HDGF, Heparin binding growth factor, Chlorocebus sabaeus

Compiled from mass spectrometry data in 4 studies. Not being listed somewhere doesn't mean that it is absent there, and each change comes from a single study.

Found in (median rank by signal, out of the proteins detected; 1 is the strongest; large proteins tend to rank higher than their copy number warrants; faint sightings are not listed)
• COS-7 cells | rank 2000 of 7900 (1 study)
• Vero E6 cells | rank 1800 of 5100 (2 studies, 1600 to 2000)
• Vero E6 cells (Chlorocebus sabaeus with Severe acute respiratory syndrome coronavirus 2) | rank 1900 of 4400 (3 studies, 1600 to 1900)